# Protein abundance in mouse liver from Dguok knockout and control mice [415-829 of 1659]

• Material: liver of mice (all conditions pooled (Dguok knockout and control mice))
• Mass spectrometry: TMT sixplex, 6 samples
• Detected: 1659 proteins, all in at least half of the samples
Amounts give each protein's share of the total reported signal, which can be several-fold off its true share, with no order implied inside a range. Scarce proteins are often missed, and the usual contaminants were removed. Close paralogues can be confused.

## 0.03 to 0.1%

| gene | accession | protein |
| --- | --- | --- |
| Aadac | Q99PG0 | Arylacetamide deacetylase |
| Abcd3 | P55096 | ATP-binding cassette sub-family D member 3 |
| Acad10 | Q8K370 | Acyl-CoA dehydrogenase family member 10 |
| Acad8 | Q9D7B6 | Isobutyryl-CoA dehydrogenase, mitochondrial |
| Acox2 | Q9QXD1 | Peroxisomal acyl-coenzyme A oxidase 2 |
| Acss2 | A2AQN4 | Acetyl-coenzyme A synthetase, cytoplasmic |
| Actr3 | Q99JY9 | Actin-related protein 3 |
| Akr1c14 | Q91WT7 | 3-alpha-hydroxysteroid dehydrogenase type 1 |
| Akr7a2 | Q8CG76 | Aflatoxin B1 aldehyde reductase member 2 |
| Aldoa | A6ZI44 | Fructose-bisphosphate aldolase |
| Anp32a | O35381 | Acidic leucine-rich nuclear phosphoprotein 32 family member A |
| Anxa2 | B0V2N7 | Annexin A2 |
| Apoa4 | P06728 | Apolipoprotein A-IV |
| Arhgdia | Q99PT1 | Rho GDP-dissociation inhibitor 1 |
| Arpc1b | Q9WV32 | Actin-related protein 2/3 complex subunit 1B |
| Arpc2 | Q9CVB6 | Actin-related protein 2/3 complex subunit 2 |
| Aspdh | Q9DCQ2 | Aspartate dehydrogenase domain-containing protein |
| Atp1b1 | P14094 | Sodium/potassium-transporting ATPase subunit beta-1 |
| Atp5mf | P56135 | ATP synthase F(0) complex subunit f, mitochondrial |
| Atp5pb | Q9CQQ7 | ATP synthase peripheral stalk subunit b, mitochondrial |
| Auh | Q9JLZ3 | Methylglutaconyl-CoA hydratase, mitochondrial |
| Baat | Q91X34 | Bile acid-CoA:amino acid N-acyltransferase |
| Bbox1 | Q924Y0 | Gamma-butyrobetaine dioxygenase |
| Bckdha | Q3U3J1 | 2-oxoisovalerate dehydrogenase subunit alpha, mitochondrial |
| Bckdhb | Q6P3A8 | 2-oxoisovalerate dehydrogenase subunit beta, mitochondrial |
| Bpnt1 | Q9Z0S1 | 3'(2'),5'-bisphosphate nucleotidase 1 |
| Capzb | P47757 | F-actin-capping protein subunit beta |
| Cct2 | P80314 | T-complex protein 1 subunit beta |
| Cct4 | P80315 | T-complex protein 1 subunit delta |
| Cct5 | P80316 | T-complex protein 1 subunit epsilon |
| Cct6a | P80317 | T-complex protein 1 subunit zeta |
| Cct7 | P80313 | T-complex protein 1 subunit eta |
| Ces1c | P23953 | Carboxylesterase 1C |
| Cfl2 | P45591 | Cofilin-2 |
| Cisd1 | Q91WS0 | CDGSH iron-sulfur domain-containing protein 1 |
| Cltb | Q6IRU5 | Clathrin light chain B |
| Clybl | Q8R4N0 | Citramalyl-CoA lyase, mitochondrial |
| Cmpk1 | Q9DBP5 | UMP-CMP kinase |
| Coasy | Q9DBL7 | Bifunctional coenzyme A synthase |
| Copa | Q8CIE6 | Coatomer subunit alpha |
| Coq8a | Q60936 | Atypical kinase COQ8A, mitochondrial |
| Cox6b1 | P56391 | Cytochrome c oxidase subunit 6B1 |
| Cpox | P36552 | Oxygen-dependent coproporphyrinogen-III oxidase, mitochondrial |
| Cyp1a2 | P00186 | Cytochrome P450 1A2 |
| Cyp2a5 | Q91X75 | Cyp2a4 protein |
| Cyp2c50 | Q91X77 | Cytochrome P450 2C50 |
| Cyp2d10 | P24456 | Cytochrome P450 2D10 |
| Dars1 | Q922B2 | Aspartate--tRNA ligase, cytoplasmic |
| Dcxr | Q91X52 | L-xylulose reductase |
| Ddost | O54734 | Dolichyl-diphosphooligosaccharide--protein glycosyltransferase 48 kDa subunit |
| Ddx5 | Q61656 | Probable ATP-dependent RNA helicase DDX5 |
| Ech1 | O35459 | Delta(3,5)-Delta(2,4)-dienoyl-CoA isomerase, mitochondrial |
| Echdc3 | Q9D7J9 | Enoyl-CoA hydratase domain-containing protein 3, mitochondrial |
| Eci2 | Q9WUR2 | Enoyl-CoA delta isomerase 2 |
| Eif2s3x | Q9Z0N1 | Eukaryotic translation initiation factor 2 subunit 3, X-linked |
| Eif4a2 | P10630 | Eukaryotic initiation factor 4A-II |
| Eprs1 | Q8CGC7 | Bifunctional glutamate/proline--tRNA ligase |
| Ethe1 | Q9DCM0 | Persulfide dioxygenase ETHE1, mitochondrial |
| Fabp2 | P55050 | Fatty acid-binding protein, intestinal |
| Fdx1 | P46656 | Adrenodoxin, mitochondrial |
| Fech | P22315 | Ferrochelatase, mitochondrial |
| Ganab | Q8BHN3 | Neutral alpha-glucosidase AB |
| Gbe1 | Q9D6Y9 | 1,4-alpha-glucan-branching enzyme |
| Gchfr | P99025 | GTP cyclohydrolase 1 feedback regulatory protein |
| Gldc | Q91W43 | Glycine dehydrogenase (decarboxylating), mitochondrial |
| Glod4 | E9Q197 | Glyoxalase domain-containing protein 4 |
| Glrx5 | Q80Y14 | Glutaredoxin-related protein 5, mitochondrial |
| Gls2 | Q571F8 | Glutaminase liver isoform, mitochondrial |
| Gm7729 | J3QK72 | Uncharacterized protein |
| Gpt2 | Q8BGT5 | Alanine aminotransferase 2 |
| Gsr | P47791 | Glutathione reductase, mitochondrial |
| Gss | P51855 | Glutathione synthetase |
| Gstt2 | Q61133 | Glutathione S-transferase theta-2 |
| Gys2 | Q8VCB3 | Glycogen [starch] synthase, liver |
| Hdgf | P51859 | Hepatoma-derived growth factor |
| Hint2 | Q9D0S9 | Adenosine 5'-monophosphoramidase HINT2 |
| Hmgcs1 | Q8JZK9 | Hydroxymethylglutaryl-CoA synthase, cytoplasmic |
| Hnrnpc | Q9Z204 | Heterogeneous nuclear ribonucleoproteins C1/C2 |
| Hnrnpd | Q60668 | Heterogeneous nuclear ribonucleoprotein D0 |
| Hnrnpf | Q9Z2X1 | Heterogeneous nuclear ribonucleoprotein F |
| Hoga1 | Q9DCU9 | 4-hydroxy-2-oxoglutarate aldolase, mitochondrial |
| Hsdl2 | Q2TPA8 | Hydroxysteroid dehydrogenase-like protein 2 |
| Htatip2 | Q9Z2G9 | Protein HTATIP2 |
| Iah1 | Q9DB29 | Isoamyl acetate-hydrolyzing esterase 1 homolog |
| Idh3b | Q91VA7 | Isocitrate dehydrogenase 3 (NAD+) beta |
| Immt | Q8CAQ8 | MICOS complex subunit Mic60 |
| Khk | E9Q1Q9 | Ketohexokinase |
| Khsrp | Q3U0V1 | Far upstream element-binding protein 2 |
| Kmo | Q91WN4 | Kynurenine 3-monooxygenase |
| Kng1 | O08677 | Kininogen-1 |
| Kynu | Q9CXF0 | Kynureninase |
| Lcp1 | Q61233 | Plastin-2 |
| Letm1 | Q9Z2I0 | Mitochondrial proton/calcium exchanger protein |
| Lhpp | Q9D7I5 | Phospholysine phosphohistidine inorganic pyrophosphate phosphatase |
| Lypla1 | P97823 | Acyl-protein thioesterase 1 |
| Manf | Q80ZP8 | Armet protein |
| Maoa | Q64133 | Amine oxidase [flavin-containing] A |
| Mettl7a1 | Q8C6B0 | MCG20149, isoform CRA_a |
| Mif | P34884 | Macrophage migration inhibitory factor |
| Mpc2 | Q9D023 | Mitochondrial pyruvate carrier 2 |
| Mpst | Q99J99 | 3-mercaptopyruvate sulfurtransferase |
| Msn | P26041 | Moesin |
| Msra | Q9D6Y7 | Mitochondrial peptide methionine sulfoxide reductase |
| Mtarc1 | Q9CW42 | Mitochondrial amidoxime-reducing component 1 |
| Mtco2 | P00405 | Cytochrome c oxidase subunit 2 |
| Mtpn | P62774 | Myotrophin |
| Mvp | Q9EQK5 | Major vault protein |
| Myl12b | Q3THE2 | Myosin regulatory light chain 12B |
| Naca | P70670 | Nascent polypeptide-associated complex subunit alpha, muscle-specific form |
| Nadk2 | Q8C5H8 | NAD kinase 2, mitochondrial |
| Naprt | Q8CC86 | Nicotinate phosphoribosyltransferase |
| Ndufa10 | Q99LC3 | NADH dehydrogenase [ubiquinone] 1 alpha subcomplex subunit 10, mitochondrial |
| Ndufs1 | Q91VD9 | NADH-ubiquinone oxidoreductase 75 kDa subunit, mitochondrial |
| Ndufs4 | Q9CXZ1 | NADH dehydrogenase [ubiquinone] iron-sulfur protein 4, mitochondrial |
| Ndufv2 | Q9D6J6 | NADH dehydrogenase [ubiquinone] flavoprotein 2, mitochondrial |
| Nherf1 | P70441 | Na(+)/H(+) exchange regulatory cofactor NHE-RF1 |
| Pcbp1 | P60335 | Poly(rC)-binding protein 1 |
| Pcyt2 | Q922E4 | Ethanolamine-phosphate cytidylyltransferase |
| Pdha1 | P35486 | Pyruvate dehydrogenase E1 component subunit alpha, somatic form, mitochondrial |
| Pdia5 | Q921X9 | Protein disulfide-isomerase A5 |
| Pdia6 | Q3TML0 | Protein disulfide-isomerase A6 |
| Pdxk | Q8K183 | Pyridoxal kinase |
| Pdzk1 | Q9JIL4 | Na(+)/H(+) exchange regulatory cofactor NHE-RF3 |
| Pgls | Q9CQ60 | 6-phosphogluconolactonase |
| Pgrmc1 | O55022 | Membrane-associated progesterone receptor component 1 |
| Plec | Q9QXS1 | Plectin |
| Pnp | Q543K9 | Purine nucleoside phosphorylase |
| Pon1 | P52430 | Serum paraoxonase/arylesterase 1 |
| Ppa2 | Q91VM9 | Inorganic pyrophosphatase 2, mitochondrial |
| Prkcsh | O08795 | Glucosidase 2 subunit beta |
| Psma1 | Q9R1P4 | Proteasome subunit alpha type-1 |
| Psmc2 | Q8BVQ9 | 26S protease regulatory subunit 7 |
| Psmc3 | O88685 | 26S proteasome regulatory subunit 6A |
| Psmd2 | Q8VDM4 | 26S proteasome non-ATPase regulatory subunit 2 |
| Pter | Q60866 | N-acetyltaurine hydrolase |
| Ptges3 | Q9R0Q7 | Prostaglandin E synthase 3 |
| Rab1 | Q5SW88 | Protein Rab1 |
| Rad23b | P54728 | UV excision repair protein RAD23 homolog B |
| Ran | P62827 | GTP-binding nuclear protein Ran |
| Rbm25 | B2RY56 | RNA-binding protein 25 |
| Rpl12 | P35979 | Large ribosomal subunit protein uL11 |
| Rpl22 | P67984 | Large ribosomal subunit protein eL22 |
| Rpl23 | P62830 | Large ribosomal subunit protein uL14 |
| Rpl27 | P61358 | Large ribosomal subunit protein eL27 |
| Rpl38 | Q9JJI8 | Large ribosomal subunit protein eL38 |
| Rpl9 | P51410 | Large ribosomal subunit protein uL6 |
| Rps13 | P62301 | Small ribosomal subunit protein uS15 |
| Rps17 | P63276 | Small ribosomal subunit protein eS17 |
| Rps27a | P62983 | Ubiquitin-ribosomal protein eS31 fusion protein |
| Rps5 | D3YYM6 | 40S ribosomal protein S5 |
| Rps6 | P62754 | Small ribosomal subunit protein eS6 |
| Rps8 | P62242 | Small ribosomal subunit protein eS8 |
| Rps9 | Q6ZWN5 | Small ribosomal subunit protein uS4 |
| Sar1b | Q9CQC9 | Small COPII coat GTPase SAR1B |
| Sds | Q8VBT2 | L-serine dehydratase/L-threonine deaminase |
| Serbp1 | Q9CY58 | SERPINE1 mRNA-binding protein 1 |
| Serpinb1a | Q9D154 | Leukocyte elastase inhibitor A |
| Slc25a1 | Q8JZU2 | Tricarboxylate transport protein, mitochondrial |
| Slc25a10 | Q9QZD8 | Mitochondrial dicarboxylate carrier |
| Slc25a15 | Q9WVD5 | Mitochondrial ornithine transporter 1 |
| Spr | Q91XH5 | Sepiapterin reductase |
| Sptbn1 | Q62261 | Spectrin beta chain, non-erythrocytic 1 |
| St13 | F8WJK8 | Hsc70-interacting protein |
| Suox | Q8R086 | Sulfite oxidase, mitochondrial |
| Tars1 | Q9D0R2 | Threonine--tRNA ligase 1, cytoplasmic |
| Tcp1 | P11983 | T-complex protein 1 subunit alpha |
| Tmsb4x | P20065 | Thymosin beta-4 |
| Tpm1 | F8WID5 | Tropomyosin alpha-1 chain |
| Tpm4 | Q6IRU2 | Tropomyosin alpha-4 chain |
| Ttc36 | Q8VBW8 | Tetratricopeptide repeat protein 36 |
| Ttr | P07309 | Transthyretin |
| Tubb4b | P68372 | Tubulin beta-4B chain |
| Txndc5 | E9PXX7 | Thioredoxin domain-containing protein 5 |
| Txnrd1 | Q9JMH6 | Thioredoxin reductase 1, cytoplasmic |
| Ube2l3 | P68037 | Ubiquitin-conjugating enzyme E2 L3 |
| Ugt2b1 | Q8R084 | Protein Ugt2b1 |
| Uqcrfs1 | Q9CR68 | Cytochrome b-c1 complex subunit Rieske, mitochondrial |
| Vars1 | Q9Z1Q9 | Valine--tRNA ligase |
| Vcl | Q64727 | Vinculin |
| Wdr1 | O88342 | WD repeat-containing protein 1 |
| Xdh | Q00519 | Xanthine dehydrogenase/oxidase |

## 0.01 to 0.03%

| gene | protein id | protein |
| --- | --- | --- |
| Acaa1a | Q921H8 | 3-ketoacyl-CoA thiolase A, peroxisomal |
| Acaca | Q5SWU9 | Acetyl-CoA carboxylase 1 |
| Acad11 | Q80XL6 | Acyl-CoA dehydrogenase family member 11 |
| Acad9 | Q8JZN5 | Complex I assembly factor ACAD9, mitochondrial |
| Acadsb | Q9DBL1 | Short/branched chain specific acyl-CoA dehydrogenase, mitochondrial |
| Acta1 | P68134 | Actin, alpha skeletal muscle |
| Actn1 | A1BN54 | Alpha actinin 1a |
| Actr1a | P61164 | Alpha-centractin |
| Acy3 | Q91XE4 | N-acyl-aromatic-L-amino acid amidohydrolase (carboxylate-forming) |
| Adi1 | Q99JT9 | Acireductone dioxygenase |
| Ahsg | P29699 | Alpha-2-HS-glycoprotein |
| Aimp1 | P31230 | Aminoacyl tRNA synthase complex-interacting multifunctional protein 1 |
| Ak4 | Q9WUR9 | Adenylate kinase 4, mitochondrial |
| Akr1b1 | P45376 | Aldo-keto reductase family 1 member B1 |
| Akr1c12 | Q9JLI0 | Aldo-keto reductase a |
| Alad | P10518 | Delta-aminolevulinic acid dehydratase |
| Amacr | O09174 | Alpha-methylacyl-CoA racemase |
| Anxa7 | Q07076 | Annexin A7 |
| Ap2a2 | P17427 | AP-2 complex subunit alpha-2 |
| Apoc1 | P34928 | Apolipoprotein C-I |
| Apoe | P08226 | Apolipoprotein E |
| Aprt | P08030 | Adenine phosphoribosyltransferase |
| Arf5 | P84084 | ADP-ribosylation factor 5 |
| Arf6 | P62331 | ADP-ribosylation factor 6 |
| Arpc4 | P59999 | Actin-related protein 2/3 complex subunit 4 |
| Atic | Q9CWJ9 | Bifunctional purine biosynthesis protein ATIC |
| Atp5me | Q06185 | ATP synthase F(0) complex subunit e, mitochondrial |
| Atp5mg | Q9CPQ8 | ATP synthase F(0) complex subunit g, mitochondrial |
| Atp6v1e1 | P50518 | V-type proton ATPase subunit E 1 |
| Bsg | K3W4Q8 | Basigin |
| Ca2 | P00920 | Carbonic anhydrase 2 |
| Calu | Q6XLQ8 | Calumenin |
| Cap1 | P40124 | Adenylyl cyclase-associated protein 1 |
| Caprin1 | Q60865 | Caprin-1 |
| Capza2 | P47754 | F-actin-capping protein subunit alpha-2 |
| Cbs | Q91WT9 | Cystathionine beta-synthase |
| Cbx3 | Q9DCC5 | Cbx3 protein |
| Cct3 | E9Q133 | T-complex protein 1 subunit gamma |
| Cdc42 | P60766 | Cell division control protein 42 homolog |
| Ces2a | Q8QZR3 | Pyrethroid hydrolase Ces2a |
| Ces2g | E9PV38 | Protein Ces2g |
| Ces3a | Q63880 | Carboxylesterase 3A |
| Chchd3 | Q9CRB9 | MICOS complex subunit Mic19 |
| Clpx | Q6P8N8 | ATP-dependent Clp protease ATP-binding subunit clpX-like, mitochondrial |
| Clta | Q6PFA2 | Clathrin light chain A |
| Cnpy2 | Q9QXT0 | Protein canopy homolog 2 |
| Copb1 | Q9JIF7 | Coatomer subunit beta |
| Copb2 | O55029 | Coatomer subunit beta' |
| Copg1 | Q9QZE5 | Coatomer subunit gamma-1 |
| Cotl1 | Q9CQI6 | Coactosin-like protein |
| Cp | G3X8Q5 | Ceruloplasmin |
| Cpt1a | P97742 | Carnitine O-palmitoyltransferase 1, liver isoform |
| Crot | Q9DC50 | Peroxisomal carnitine O-octanoyltransferase |
| Cstb | Q62426 | Cystatin-B |
| Ctnna1 | P26231 | Catenin alpha-1 |
| Ctnnb1 | Q02248 | Catenin beta-1 |
| Ctsz | Q9WUU7 | Cathepsin Z |
| Cttn | Q60598 | Src substrate cortactin |
| Cyp2b9 | P12790 | Cytochrome P450 2B9 |
| Cyp2c70 | Q91W64 | Cytochrome P450 2C70 |
| Cyp2f2 | P33267 | Cytochrome P450 2F2 |
| Ddx1 | Q91VR5 | ATP-dependent RNA helicase DDX1 |
| Ddx3x | Q62167 | ATP-dependent RNA helicase DDX3X |
| Decr2 | Q9WV68 | Peroxisomal 2,4-dienoyl-CoA reductase [(3E)-enoyl-CoA-producing] |
| Dhfr | P00375 | Dihydrofolate reductase |
| Dhrs1 | Q99L04 | Dehydrogenase/reductase SDR family member 1 |
| Dhtkd1 | A2ATU0 | 2-oxoadipate dehydrogenase complex component E1 |
| Dnpep | Q9Z2W0 | Aspartyl aminopeptidase |
| Dpp3 | Q99KK7 | Dipeptidyl peptidase 3 |
| Echdc1 | Q9D9V3 | Ethylmalonyl-CoA decarboxylase |
| Echdc2 | Q3TLP5 | Enoyl-CoA hydratase domain-containing protein 2, mitochondrial |
| Eif2s2 | Q99L45 | Eukaryotic translation initiation factor 2 subunit 2 |
| Eif3b | Q8JZQ9 | Eukaryotic translation initiation factor 3 subunit B |
| Eif3j2 | Q66JS6 | Eukaryotic translation initiation factor 3 subunit J-B |
| Eif4g1 | E9Q9E1 | Eukaryotic translation initiation factor 4 gamma 1 |
| Elob | P62869 | Elongin-B |
| Eno3 | P21550 | Beta-enolase |
| Entpd5 | Q3TQC7 | Ectonucleoside triphosphate diphosphohydrolase 5 |
| Eppk1 | Q8R0W0 | Epiplakin |
| Fabp4 | P04117 | Fatty acid-binding protein, adipocyte |
| Fabp5 | Q05816 | Fatty acid-binding protein 5 |
| Fahd1 | Q8R0F8 | Oxaloacetate tautomerase FAHD1, mitochondrial |
| Fahd2a | Q3TC72 | Oxaloacetate tautomerase Fahd2a, mitochondrial |
| Fau | P62862 | Ubiquitin-like FUBI-ribosomal protein eS30 fusion protein |
| Fbl | P35550 | rRNA 2'-O-methyltransferase fibrillarin |
| Fggy | A2AJL4 | FGGY carbohydrate kinase domain containing |
| Fkbp2 | P45878 | Peptidyl-prolyl cis-trans isomerase FKBP2 |
| Fkbp3 | Q62446 | Peptidyl-prolyl cis-trans isomerase FKBP3 |
| Fkbp4 | P30416 | Peptidyl-prolyl cis-trans isomerase FKBP4 |
| Fmo1 | P50285 | Flavin-containing monooxygenase 1 |
| Fn1 | P11276 | Fibronectin |
| Galk1 | Q9R0N0 | Galactokinase |
| Galm | Q8K157 | Galactose mutarotase |
| Gcat | O88986 | 2-amino-3-ketobutyrate coenzyme A ligase, mitochondrial |
| Gck | P52792 | Hexokinase-4 |
| Gckr | Q91X44 | Glucokinase regulatory protein |
| Gclm | O09172 | Glutamate--cysteine ligase regulatory subunit |
| Gcsh | Q91WK5 | Glycine cleavage system H protein, mitochondrial |
| Gfm1 | Q8K0D5 | Elongation factor G, mitochondrial |
| Glrx | Q9QUH0 | Glutaredoxin-1 |
| Glrx3 | Q9CQM9 | Glutaredoxin-3 |
| Gm10073 | E9Q3T0 | Uncharacterized protein |
| Gpx4 | O70325 | Phospholipid hydroperoxide glutathione peroxidase GPX4 |
| Grn | P28798 | Progranulin |
| Gstm7 | D3YVP5 | Glutathione S-transferase Mu 7 |
| H1-4 | P43274 | Histone H1.4 |
| H2ac20 | Q64523 | Histone H2A type 2-C |
| H2az2 | Q3THW5 | Histone H2A.V |
| H3-3a | P84244 | Histone H3.3 |
| Hagh | Q99KB8 | Hydroxyacylglutathione hydrolase, mitochondrial |
| Hbb-b1 | P02088 | Hemoglobin subunit beta-1 |
| Hbb-b2 | P02089 | Hemoglobin subunit beta-2 |
| Hnrnph1 | Q8C2Q7 | Heterogeneous nuclear ribonucleoprotein H |
| Hnrnpm | B8JK33 | Heterogeneous nuclear ribonucleoprotein M |
| Hsd17b12 | O70503 | Very-long-chain 3-oxoacyl-CoA reductase |
| Hsd17b8 | P50171 | (3R)-3-hydroxyacyl-CoA dehydrogenase |
| Hspg2 | B1B0C7 | Basement membrane-specific heparan sulfate proteoglycan core protein |
| Hykk | Q5U5V2 | Hydroxylysine kinase |
| Iars2 | Q8BIJ6 | Isoleucine--tRNA ligase, mitochondrial |
| Idi1 | P58044 | Isopentenyl-diphosphate Delta-isomerase 1 |
| Iigp1 | Q9QZ85 | Interferon-inducible GTPase 1 |
| Isoc1 | Q91V64 | Isochorismatase domain-containing protein 1 |
| Isoc2a | P85094 | Isochorismatase domain-containing protein 2A |
| Kyat1 | Q8BTY1 | Kynurenine--oxoglutarate transaminase 1 |
| Lactb2 | Q99KR3 | Endoribonuclease LACTB2 |
| Lgals9 | G3X9T7 | Galectin-9 |
| Lman1 | Q9D0F3 | Protein ERGIC-53 |
| Lpp | Q8BFW7 | Lipoma-preferred partner homolog |
| Lrpprc | Q6PB66 | Leucine-rich PPR motif-containing protein, mitochondrial |
| Lta4h | P24527 | Leukotriene A-4 hydrolase |
| Macroh2a1 | Q9QZQ8 | Core histone macro-H2A.1 |
| Mccc2 | Q3ULD5 | Methylcrotonoyl-CoA carboxylase beta chain, mitochondrial |
| Mettl26 | Q9DCS2 | Methyltransferase-like 26 |
| Mocs1 | Q5RKZ7 | Molybdenum cofactor biosynthesis protein 1 |
| Mtatp8 | P03930 | ATP synthase F(0) complex subunit 8 |
| Mtch2 | Q791V5 | Mitochondrial carrier homolog 2 |
| Mug1 | P28665 | Murinoglobulin-1 |
| Mydgf | Q9CPT4 | Myeloid-derived growth factor |
| Naxe | Q8K4Z3 | NAD(P)H-hydrate epimerase |
| Ndufa4 | Q62425 | Cytochrome c oxidase subunit NDUFA4 |
| Ndufb10 | Q9DCS9 | NADH dehydrogenase [ubiquinone] 1 beta subcomplex subunit 10 |
| Ndufs5 | B1ARW4 | NADH dehydrogenase [ubiquinone] iron-sulfur protein 5 |
| Ndufs6 | P52503 | NADH dehydrogenase [ubiquinone] iron-sulfur protein 6, mitochondrial |
| Ndufv1 | D3Z1U9 | NADH dehydrogenase [ubiquinone] flavoprotein 1, mitochondrial |
| Nipsnap3b | Q9CQE1 | Protein NipSnap homolog 3B |
| Nit1 | Q8VDK1 | Deaminated glutathione amidase |
| Nsfl1c | Q9CZ44 | NSFL1 cofactor p47 |
| Nt5c | A2A9X5 | 5'(3')-deoxyribonucleotidase, cytosolic type |
| Opa1 | P58281 | Dynamin-like GTPase OPA1, mitochondrial |
| Oplah | Q8K010 | 5-oxoprolinase |
| Pacsin2 | Q9WVE8 | Protein kinase C and casein kinase substrate in neurons protein 2 |
| Pitrm1 | Q8K411 | Presequence protease, mitochondrial |
| Pmm2 | Q9Z2M7 | Phosphomannomutase 2 |
| Ppif | Q99KR7 | Peptidyl-prolyl cis-trans isomerase F, mitochondrial |
| Ppp2r1a | Q76MZ3 | Serine/threonine-protein phosphatase 2A 65 kDa regulatory subunit A alpha isoform |
| Prdx4 | O08807 | Peroxiredoxin-4 |
| Prep | Q9QUR6 | Prolyl endopeptidase |
| Prodh | Q9WU79 | Proline dehydrogenase 1, mitochondrial |
| Prxl2a | Q9CYH2 | Peroxiredoxin-like 2A |
| Psma2 | P49722 | Proteasome subunit alpha type-2 |
| Psma3 | O70435 | Proteasome subunit alpha type-3 |
| Psma4 | Q9R1P0 | Proteasome subunit alpha type-4 |
| Psma5 | Q9Z2U1 | Proteasome subunit alpha type-5 |
| Psmb8 | P28063 | Proteasome subunit beta type-8 |
| Psmc1 | P62192 | 26S proteasome regulatory subunit 4 |
| Psmc4 | P54775 | 26S proteasome regulatory subunit 6B |
| Psmc5 | P62196 | 26S proteasome regulatory subunit 8 |
| Psmc6 | P62334 | 26S proteasome regulatory subunit 10B |
| Psmd1 | Q3TXS7 | 26S proteasome non-ATPase regulatory subunit 1 |
| Psmd11 | Q8BG32 | 26S proteasome non-ATPase regulatory subunit 11 |
| Psmd8 | Q9CX56 | 26S proteasome non-ATPase regulatory subunit 8 |
| Psmd9 | Q9CR00 | 26S proteasome non-ATPase regulatory subunit 9 |
| Psme2 | P97372 | Proteasome activator complex subunit 2 |
| Ptbp1 | P17225 | Polypyrimidine tract-binding protein 1 |
| Ptgr2 | Q3TXN1 | Prostaglandin reductase 2 |
| Ptgr3 | Q8BGC4 | Prostaglandin reductase-3 |
| Ptma | P26350 | Prothymosin alpha |
| Qprt | Q91X91 | Nicotinate-nucleotide pyrophosphorylase [carboxylating] |
| Rab7a | P51150 | Ras-related protein Rab-7a |
| Ranbp1 | P34022 | Ran-specific GTPase-activating protein |
| Rap1b | Q99JI6 | Ras-related protein Rap-1b |
| Rbmx | A2AFI3 | RNA binding motif protein, X chromosome, isoform CRA_b |
| Rbp1 | Q00915 | Retinol-binding protein 1 |
| Rmdn3 | Q3UJU9 | Regulator of microtubule dynamics protein 3 |
| Rpl10 | I7HLV2 | 60S ribosomal protein L10 |
| Rpl10a | Q5XJF6 | Ribosomal protein |
| Rpl11 | Q9CXW4 | Large ribosomal subunit protein uL5 |
| Rpl13 | P47963 | Large ribosomal subunit protein eL13 |
| Rpl18 | P35980 | Large ribosomal subunit protein eL18 |
| Rpl21-ps6 | D3YX47 |  |
| Rpl31 | P62900 | Large ribosomal subunit protein eL31 |
| Rpl32 | P62911 | Large ribosomal subunit protein eL32 |
| Rpl5 | P47962 | Large ribosomal subunit protein uL18 |
| Rpl6 | P47911 | Large ribosomal subunit protein eL6 |
| Rpl7a | P12970 | Large ribosomal subunit protein eL8 |
| Rplp1 | P47955 | Large ribosomal subunit protein P1 |
| Rpn2 | Q9DBG6 | Dolichyl-diphosphooligosaccharide--protein glycosyltransferase subunit 2 |
| Rps14 | P62264 | Small ribosomal subunit protein uS11 |
| Rps15a | F8WJ41 | 40S ribosomal protein S15a |
| Rps18 | P62270 | Small ribosomal subunit protein uS13 |
| Rps20 | P60867 | Small ribosomal subunit protein uS10 |
| Rps28 | G3UYV7 | 40S ribosomal protein S28 |
| Scly | Q9JLI6 | Selenocysteine lyase |
| Sec14l4 | Q8R0F9 | SEC14-like protein 4 |
| Sec23a | E9Q1S3 | Protein transport protein Sec23A |
| Sec31a | Q3UPL0 | Protein transport protein Sec31A |
| Sephs2 | P97364 | Selenide, water dikinase 2 |
| Septin2 | P42208 | Septin-2 |
| Sfxn1 | Q99JR1 | Sideroflexin-1 |
| Sh3bgrl | Q9JJU8 | Adapter Sh3bgrl |
| Slc25a11 | Q9CR62 | Mitochondrial 2-oxoglutarate/malate carrier protein |
| Snx5 | Q9D8U8 | Sorting nexin-5 |
| Srsf1 | H7BX95 | Serine/arginine-rich-splicing factor 1 |
| Ssr1 | Q9CY50 | Translocon-associated protein subunit alpha |
| Sult2a1 | P52843 | Sulfotransferase 2A1 |
| Syncrip | G3UZI2 | Heterogeneous nuclear ribonucleoprotein Q |
| Tecr | Q52L67 | Gpsn2 protein |
| Timm13 | P62075 | Mitochondrial import inner membrane translocase subunit Tim13 |
| Timm44 | O35857 | Mitochondrial import inner membrane translocase subunit TIM44 |
| Timm8a1 | Q9WVA2 | Mitochondrial import inner membrane translocase subunit Tim8 A |
| Tpmt | O55060 | Thiopurine S-methyltransferase |
| Tpp2 | Q64514 | Tripeptidyl-peptidase 2 |
| Ttpa | A2AIT6 | Alpha-tocopherol transfer protein |
| Tubb2a | Q7TMM9 | Tubulin beta-2A chain |
| Txnl1 | Q8CDN6 | Thioredoxin-like protein 1 |
| Ube2n | P61089 | Ubiquitin-conjugating enzyme E2 N |
| Ugt2a3 | Q8BWQ1 | UDP-glucuronosyltransferase 2A3 |
| Ugt2b34 | Q8K154 | Protein Ugt2b34 |
| Upb1 | Q8VC97 | Beta-ureidopropionase |
| Uqcrb | Q9CQB4 | Cytochrome b-c1 complex subunit 7 |
| Usp5 | P56399 | Ubiquitin carboxyl-terminal hydrolase 5 |
| Vapb | Q9QY76 | Vesicle-associated membrane protein-associated protein B |
| Xylb | Q3TNA1 | Xylulose kinase |
| Ybx1 | P62960 | Y-box-binding protein 1 |